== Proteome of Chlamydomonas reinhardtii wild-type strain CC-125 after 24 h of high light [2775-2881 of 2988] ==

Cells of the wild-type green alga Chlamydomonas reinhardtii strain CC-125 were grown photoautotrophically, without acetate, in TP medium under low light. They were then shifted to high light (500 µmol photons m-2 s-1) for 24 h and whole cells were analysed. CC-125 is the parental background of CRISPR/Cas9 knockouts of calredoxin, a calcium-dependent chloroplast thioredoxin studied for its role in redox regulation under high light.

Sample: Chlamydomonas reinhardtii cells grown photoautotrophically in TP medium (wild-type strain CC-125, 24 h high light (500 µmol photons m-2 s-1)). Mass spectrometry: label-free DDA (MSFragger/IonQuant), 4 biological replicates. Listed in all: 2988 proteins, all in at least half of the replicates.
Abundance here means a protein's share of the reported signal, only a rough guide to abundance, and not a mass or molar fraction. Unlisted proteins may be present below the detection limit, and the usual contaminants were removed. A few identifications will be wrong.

2775. CHLRE_01g053250v5 ((1 of 2) KOG1513 - Nuclear helicase MOP-3/SNO (DEAD-box superfamily)): 8.4 ppm, detected in 2 of 4
2776. ARP5 (Actin-related protein, putative SWR-C component___(1 of 1) K11340 - actin-like protein 6A (ACTL6A, INO80K)): 8.3 ppm, detected in 2 of 4
2777. NOP52 (RRP1-like protein___(1 of 1) K14849 - ribosomal RNA-processing protein 1 (RRP1)): 8.3 ppm, detected in 2 of 4
2778. CHLRE_16g695300v5 ((1 of 1) K12878 - THO complex subunit 1 (THOC1)): 8.3 ppm, detected in 2 of 4
2779. SULTR3 (Sulfate transporter___(1 of 1) PTHR11814//PTHR11814:SF111 - SULFATE TRANSPORTER // SUBFAMILY NOT NAMED): 8.3 ppm, detected in 2 of 4
2780. HEP2 (Hsp70 escorting protein 2___(1 of 1) PTHR20922//PTHR20922:SF15 - UNCHARACTERIZED // A_TM021B04.14 PROTEIN): 8.3 ppm, detected in 2 of 4
2781. CHLRE_06g303650v5 ((1 of 1) K15027 - translation initiation factor 2D (EIF2D)): 8.3 ppm, detected in 3 of 4
2782. CGLD22 (Conserved in the Green Lineage and Diatoms___(1 of 1) K02116 - ATP synthase protein I (atpI)): 8.3 ppm, detected in 2 of 4
2783. CHLRE_16g677950v5 (Enoyl reductase (ER) domain-containing protein): 8.2 ppm, detected in 2 of 4
2784. MMP13 (Matrix metalloproteinase___(1 of 37) 3.4.24.38 - Gametolysin / Lysin): 8.2 ppm, detected in 2 of 4
2785. CHLRE_03g167400v5 ((1 of 1) PF11282 - Protein of unknown function (DUF3082) (DUF3082)): 8.2 ppm, detected in 2 of 4
2786. CHLRE_07g327100v5 (unknown protein//): 8.2 ppm, detected in 2 of 4
2787. HDA10 (Histone deacetylase___(1 of 1) PTHR10625//PTHR10625:SF119 - HISTONE DEACETYLASE // SUBFAMILY NOT NAMED): 8.1 ppm
2788. CHLRE_07g353230v5 (ADP-ribosylhydrolase ARH3): 8.1 ppm, detected in 3 of 4
2789. FAP148 (Cation Channel Domain Flagellar Associated Protein 148___(1 of 1) PTHR22847//PTHR22847:SF493 - WD40 REPEAT PROTEIN // SUBFAMILY NOT NAMED): 8.1 ppm, detected in 2 of 4
2790. CHLRE_09g412750v5 ((1 of 1) K06228 - fused (FU)): 8.1 ppm, detected in 3 of 4
2791. UBQ4 (Bi-ubiquitin___(1 of 2) K09313 - homeobox protein cut-like (CUTL)): 8.1 ppm, detected in 2 of 4
2792. PHC30 (Pherophorin-chlamydomonas homolog 30___(1 of 70) PF12499 - Pherophorin (DUF3707)): 8 ppm, detected in 2 of 4
2793. BUG23 (Basal body protein): 8 ppm, detected in 2 of 4
2794. COPT1 (CTR type copper ion transporter___(1 of 2) K14686 - solute carrier family 31 (copper transporter), member 1 (SLC31A1, CTR1)): 8 ppm, detected in 2 of 4
2795. CHLRE_10g428678v5 (tRNA uridine 5-carboxymethylaminomethyl modification enzyme___(1 of 1) K03495 - tRNA uridine 5-carboxymethylaminomethyl modification enzyme (gidA, mnmG, MTO1)): 8 ppm, detected in 3 of 4
2796. CHLRE_04g215350v5 ((1 of 1) K14552 - NET1-associated nuclear protein 1 (U3 small nucleolar RNA-associated protein 17) (NAN1, UTP17, WDR75)): 8 ppm, detected in 3 of 4
2797. CHLRE_09g401960v5 ((1 of 1) 2.8.2.1 - Aryl sulfotransferase / Sulfokinase): 8 ppm, detected in 3 of 4
2798. CHLRE_10g424850v5 (Pre-mRNA-splicing factor___(1 of 1) K12844 - U4/U6 small nuclear ribonucleoprotein PRP31 (PRPF31)): 7.9 ppm, detected in 3 of 4
2799. CHLRE_12g499150v5 (unknown protein//): 7.9 ppm
2800. CHLRE_09g410150v5 (unknown protein//): 7.9 ppm, detected in 2 of 4
2801. RHP1 (Rhesus protein, CO2-responsive___(1 of 2) K06580 - ammonium transporter Rh (SLC42A, RHAG, RHBG, RHCG)): 7.9 ppm, detected in 2 of 4
2802. CHLRE_01g068742v5 ((1 of 4) PF01424 - R3H domain (R3H)): 7.9 ppm, detected in 3 of 4
2803. CHLRE_04g212300v5 (Phosphoprotein phosphatase 2C-related___(1 of 1) PTHR13832:SF224 - PROTEIN PHOSPHATASE 2C 70): 7.8 ppm, detected in 3 of 4
2804. PDE23 (3',5'-cyclic-nucleotide phosphodiesterase___(1 of 15) 3.1.4.53 - 3',5'-cyclic-AMP phosphodiesterase / cAMP-specific phosphodiesterase): 7.8 ppm, detected in 2 of 4
2805. THY28 (Thymocyte nuclear protein 1): 7.8 ppm, detected in 2 of 4
2806. CHLRE_06g304850v5 ((1 of 1) PTHR18063 - NF-E2 INDUCIBLE PROTEIN): 7.8 ppm, detected in 2 of 4
2807. DHC7 (Axonemal Dynein Heavy Chain 7___(1 of 2) PTHR10676:SF136 - DYNEIN HEAVY CHAIN 6, AXONEMAL): 7.7 ppm, detected in 2 of 4
2808. CHLRE_10g462300v5 ((1 of 4) PTHR10555//PTHR10555:SF84 - SORTING NEXIN // SORTING NEXIN-8): 7.7 ppm, detected in 3 of 4
2809. CHLRE_02g108250v5 (Selenoprotein O): 7.7 ppm, detected in 2 of 4
2810. UOX1 (Urate oxidase II___(1 of 1) K00365 - urate oxidase (uaZ)): 7.7 ppm, detected in 2 of 4
2811. DIC5 (WD-Repeat Intermediate Chain of Dynein 1b___(1 of 2) PTHR12442//PTHR12442:SF26 - DYNEIN INTERMEDIATE CHAIN // WD REPEAT-CONTAINING PROTEIN 34): 7.7 ppm, detected in 2 of 4
2812. CHLRE_09g410300v5 ((1 of 1) 1.4.3.2 - L-amino-acid oxidase / Ophio-amino-acid oxidase): 7.7 ppm
2813. CHLRE_24g755497v5 ((1 of 2) K05770 - benzodiazapine receptor (BZRP)): 7.7 ppm, detected in 2 of 4
2814. CHLRE_12g486550v5 (unknown protein//): 7.6 ppm, detected in 2 of 4
2815. CHLRE_01g002451v5 ((1 of 18) PTHR10774 - EXTENDED SYNAPTOTAGMIN-RELATED): 7.6 ppm, detected in 2 of 4
2816. CHLRE_16g693202v5 ((1 of 1) K00392 - sulfite reductase (ferredoxin) (sir)): 7.5 ppm, detected in 2 of 4
2817. CHLRE_02g084650v5 (Importin N-terminal domain-containing protein): 7.5 ppm, detected in 2 of 4
2818. CHLRE_11g481900v5 ((1 of 1) K15559 - regulator of Ty1 transposition protein 103 (RTT103)): 7.5 ppm, detected in 3 of 4
2819. CHLRE_06g278168v5 ((1 of 3) PTHR30535//PTHR30535:SF2 - VITAMIN B12-BINDING PROTEIN // SUBFAMILY NOT NAMED): 7.5 ppm, detected in 2 of 4
2820. CHLRE_14g629500v5 ((1 of 1) PTHR21680:SF0 - COILED-COIL DOMAIN-CONTAINING PROTEIN 124): 7.5 ppm, detected in 2 of 4
2821. GIP1 (Glyoxylate induced protein___(1 of 1) 3.5.3.26 - (S)-ureidoglycine aminohydrolase): 7.4 ppm, detected in 2 of 4
2822. CHLRE_09g397586v5 (unknown protein//): 7.4 ppm, detected in 3 of 4
2823. CHLRE_01g035000v5 ((1 of 1) K14791 - periodic tryptophan protein 1 (PWP1)): 7.4 ppm, detected in 2 of 4
2824. CHLRE_06g286600v5 ((1 of 1) PF13898 - Domain of unknown function (DUF4205) (DUF4205)): 7.4 ppm, detected in 2 of 4
2825. FAP2 (TPR-domain Flagellar Associated Protein 2___(1 of 3) PTHR19959:SF128 - KINESIN LIGHT CHAIN 2): 7.3 ppm, detected in 2 of 4
2826. CHI2 (Chitinase-like hydrolase___(1 of 1) K17525 - chitinase domain-containing protein 1 (CHID1)): 7.3 ppm, detected in 2 of 4
2827. CHLRE_12g553050v5 ((1 of 1) K14313 - nuclear pore complex protein Nup53 (NUP35, NUP53)): 7.3 ppm, detected in 2 of 4
2828. CHLRE_01g070202v5 (unknown protein//): 7.2 ppm, detected in 2 of 4
2829. CPC1 (Protein associated with central pair microtubule complex___(1 of 1) PTHR14919:SF0 - SPERM FLAGELLAR PROTEIN 2): 7.2 ppm, detected in 3 of 4
2830. CHLRE_02g141706v5 ((1 of 1) K03595 - GTP-binding protein Era (era)): 7.1 ppm, detected in 2 of 4
2831. CHLRE_02g077401v5 (unknown protein//): 7.1 ppm, detected in 2 of 4
2832. CHLRE_12g515700v5 (unknown protein//): 7 ppm
2833. CHLRE_17g702800v5 (unknown protein//): 7 ppm, detected in 2 of 4
2834. CHLRE_08g370250v5 ((1 of 1) PTHR12897 - COLON CANCER-ASSOCIATED PROTEIN MIC1): 6.9 ppm, detected in 3 of 4
2835. CHLRE_12g543902v5 ((1 of 1) 2.7.1.16 - Ribulokinase / L-ribulokinase): 6.9 ppm, detected in 2 of 4
2836. CHLRE_11g467524v5 ((1 of 1) 3.6.1.45 - UDP-sugar diphosphatase / UDP-sugar pyrophosphatase): 6.9 ppm, detected in 2 of 4
2837. CHLRE_04g213985v5 ((1 of 61) PF00226 - DnaJ domain (DnaJ)): 6.9 ppm, detected in 2 of 4
2838. CHLRE_04g217800v5 (unknown protein//): 6.9 ppm, detected in 2 of 4
2839. CHLRE_17g718468v5 ((1 of 37) 3.4.24.38 - Gametolysin / Lysin): 6.8 ppm, detected in 2 of 4
2840. DEG6 (Deg protease___(1 of 2) PTHR22939:SF67 - PROTEASE DO-LIKE 9): 6.8 ppm, detected in 2 of 4
2841. MSRA5 (Peptide methionine-S-sulfoxide reductase___(1 of 2) PTHR10173//PTHR10173:SF34 - METHIONINE SULFOXIDE REDUCTASE // SUBFAMILY NOT NAMED): 6.8 ppm, detected in 2 of 4
2842. Cre03.g200431.t1.1 (unknown protein//): 6.8 ppm, detected in 2 of 4
2843. CHLRE_12g544600v5 (unknown protein//): 6.7 ppm, detected in 3 of 4
2844. CHLRE_16g682750v5 (unknown protein//): 6.7 ppm, detected in 3 of 4
2845. CHLRE_03g194150v5 ((1 of 1) PTHR21686:SF12 - DEOXYNUCLEOTIDYLTRANSFERASE TERMINAL-INTERACTING PROTEIN 2): 6.7 ppm, detected in 3 of 4
2846. RPB1 (DNA-directed RNA polymerase II, largest subunit___(1 of 1) K03006 - DNA-directed RNA polymerase II subunit RPB1 (RPB1, POLR2A)): 6.6 ppm, detected in 2 of 4
2847. CHLRE_08g363300v5 ((1 of 1) 2.4.2.1//2.4.2.28 - Purine-nucleoside phosphorylase / PNPase // S-methyl-5'-thioadenosine phosphorylase / MTAPase): 6.6 ppm, detected in 2 of 4
2848. CHLRE_13g582201v5 ((1 of 1) PTHR13622:SF8 - THIAMIN PYROPHOSPHOKINASE 1): 6.5 ppm, detected in 2 of 4
2849. ADS1 (ADP-sulfurylase___(1 of 1) 2.7.7.53 - ATP adenylyltransferase / Diadenosinetetraphosphate alpha-beta-phosphorylase): 6.5 ppm, detected in 2 of 4
2850. NOP14 (Nucleolar protein___(1 of 1) K14766 - nucleolar protein 14 (NOP14, UTP2)): 6.5 ppm
2851. NCP1 (NADPH--cytochrome P450 reductase-related protein___(1 of 1) 4.1.3.44 - tRNA 4-demethylwyosine synthase (AdoMet-dependent)): 6.5 ppm, detected in 2 of 4
2852. FAP165 (Flagellar Associated Protein 165___(1 of 7) PF00582 - Universal stress protein family (Usp)): 6.4 ppm, detected in 2 of 4
2853. CAT2 (Catalase/peroxidase___(1 of 1) 1.11.1.21 - Catalase peroxidase): 6.4 ppm, detected in 2 of 4
2854. CHLRE_17g743547v5 ((1 of 18) KOG0061 - Transporter, ABC superfamily (Breast cancer resistance protein)): 6.3 ppm, detected in 3 of 4
2855. CHLRE_03g189605v5 ((1 of 1) K15176 - RNA polymerase-associated protein CTR9 (CTR9)): 6.3 ppm, detected in 3 of 4
2856. HEL29 (DEAD/DEAH box helicase___(1 of 5) K12823 - ATP-dependent RNA helicase DDX5/DBP2 (DDX5, DBP2)): 6.3 ppm
2857. NIFU2: 6.3 ppm, detected in 2 of 4
2858. CHLRE_17g722250v5 (Uncharacterized protein): 6.2 ppm, detected in 3 of 4
2859. COQ5B (Ubiquinone/menaquinone biosynthesis methyltransferase___(1 of 2) PTHR10108//PTHR10108:SF830 - METHYLTRANSFERASE // SUBFAMILY NOT NAMED): 6.2 ppm, detected in 2 of 4
2860. PRP20 (Putative Utp21 subunit of U3 snoRNP___(1 of 1) K14554 - U3 small nucleolar RNA-associated protein 21 (UTP21, WDR36)): 6.2 ppm, detected in 3 of 4
2861. CHLRE_06g260650v5 ((1 of 2) PTHR31362:SF0 - PROTEIN E03H4.4-RELATED): 6.1 ppm, detected in 2 of 4
2862. MYO2 (Myosin heavy chain, class VIII___(1 of 3) K10357 - myosin V (MYO5)): 6.1 ppm, detected in 3 of 4
2863. CHLRE_10g422700v5 (S-adenosyl-L-methionine-dependent methyltransferase___(1 of 2) KOG4300 - Predicted methyltransferase): 6.1 ppm, detected in 2 of 4
2864. SGT1 (Serine O-galactosyltransferase 1___(1 of 1) PTHR31485//PTHR31485:SF7 - FAMILY NOT NAMED // PEPTIDYL SERINE ALPHA-GALACTOSYLTRANSFERASE): 6 ppm, detected in 2 of 4
2865. CHLRE_06g278215v5 ((1 of 1) 3.1.2.4 - 3-hydroxyisobutyryl-CoA hydrolase): 6 ppm, detected in 2 of 4
2866. CHLRE_12g504300v5 (unknown protein//): 5.9 ppm, detected in 2 of 4
2867. CHLRE_13g607550v5 (unknown protein//): 5.9 ppm, detected in 2 of 4
2868. CHLRE_10g438700v5 ((1 of 1) K14556 - U3 small nucleolar RNA-associated protein 12 (DIP2, UTP12, WDR3)): 5.9 ppm, detected in 2 of 4
2869. CHLRE_10g459600v5 ((1 of 1) K14832 - ribosome biogenesis protein MAK21 (MAK21, NOC1, CEBPZ)): 5.8 ppm, detected in 3 of 4
2870. CHLRE_05g236050v5 (unknown protein//): 5.8 ppm, detected in 3 of 4
2871. CCR4 (Putative NOT-complex component___(1 of 1) K12580 - CCR4-NOT transcription complex subunit 3 (CNOT3, NOT3)): 5.8 ppm, detected in 2 of 4
2872. CHLRE_03g144484v5 ((1 of 3) PTHR24349//PTHR24349:SF121 - SERINE/THREONINE-PROTEIN KINASE // SUBFAMILY NOT NAMED): 5.8 ppm, detected in 2 of 4
2873. RPA1 (DNA-directed RNA polymerase I subunit 1___(1 of 1) K02999 - DNA-directed RNA polymerase I subunit RPA1 (RPA1, POLR1A)): 5.7 ppm, detected in 2 of 4
2874. CHLRE_01g032450v5 ((1 of 4) K06816 - golgi apparatus protein 1 (GLG1, ESL1)): 5.6 ppm, detected in 2 of 4
2875. MPA11 (Metallophosphoesterase/metallo-dependent phosphatase___(1 of 3) 3.1.3.26 - 4-phytase / Phytate 6-phosphatase): 5.6 ppm, detected in 2 of 4
2876. TUBG (Tubulin gamma chain): 5.6 ppm, detected in 2 of 4
2877. HDA1 (Histone deacetylase___(1 of 2) 3.5.1.4 - Amidase / Acylase): 5.6 ppm, detected in 2 of 4
2878. MPI1 (Mannose-6-phosphate isomerase, type I___(1 of 1) 5.3.1.8 - Mannose-6-phosphate isomerase / Phosphomannose isomerase): 5.6 ppm, detected in 2 of 4
2879. CHLRE_03g205550v5 ((1 of 10) PTHR11207 - RIBONUCLEASE III): 5.5 ppm, detected in 2 of 4
2880. GDH1 (Glutamate dehydrogenase___(1 of 2) 1.4.1.3): 5.5 ppm, detected in 2 of 4
2881. SYP2 (Endosomal Qa-SNARE protein, Syntaxin7/Syx7/Pep12/Syp2-family (Qa.III.b)___(1 of 1) PTHR19957:SF38 - T-SNARE DOMAIN-CONTAINING PROTEIN 1): 5.5 ppm, detected in 2 of 4